# Oryza sativa Polyadenylate-binding protein (Os09g0115400)

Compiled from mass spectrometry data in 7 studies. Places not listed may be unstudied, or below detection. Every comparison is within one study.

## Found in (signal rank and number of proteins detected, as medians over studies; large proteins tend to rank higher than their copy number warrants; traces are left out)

* cultured cells — #130 of 1900 (1 study)
* shoot — #260 of 4300 (1 study)
* shoot (Oryza sativa with Rhizoctonia solani) — #260 of 4300 (1 study)
* leaf — #500 of 7700 (4 studies, 290 to 620)
* seed — #460 of 6000 (1 study)
* seedling — #400 of 4200 (1 study)

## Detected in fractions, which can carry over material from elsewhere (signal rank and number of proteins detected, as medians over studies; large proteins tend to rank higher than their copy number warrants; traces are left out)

* shoot, extracellular vesicles — #610 of 3900 (1 study)
* shoot, extracellular vesicles (Oryza sativa with Rhizoctonia solani) — #650 of 3300 (1 study)

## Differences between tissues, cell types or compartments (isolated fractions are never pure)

* Oryza sativa; seed vs leaf: 1.7x higher (n=3)